# Schizosaccharomyces pombe rrg1 Protein-lysine N-methyltransferase rrg1 [P40389]

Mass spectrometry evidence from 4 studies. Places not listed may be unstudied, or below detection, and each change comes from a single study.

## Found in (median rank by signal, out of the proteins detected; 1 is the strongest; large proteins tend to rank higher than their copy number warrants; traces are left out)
• cultured cells [no. 2000 of 3000 (2 studies, 1600 to 2500)]

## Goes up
• phosphate starvation for 12 h vs phosphate-replete medium [culture medium of Schizosaccharomyces pombe cells grown in defined synthetic medium for 12 h]: 1.9x (n=3)

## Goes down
• phosphate-free medium for 8 h vs before starvation [Schizosaccharomyces pombe whole-cell lysates]: 1.9x
• phosphate-free medium for 12 h vs before starvation [Schizosaccharomyces pombe whole-cell lysates]: 1.8x
• phosphate-free medium for 24 h vs before starvation [Schizosaccharomyces pombe whole-cell lysates]: 2.2x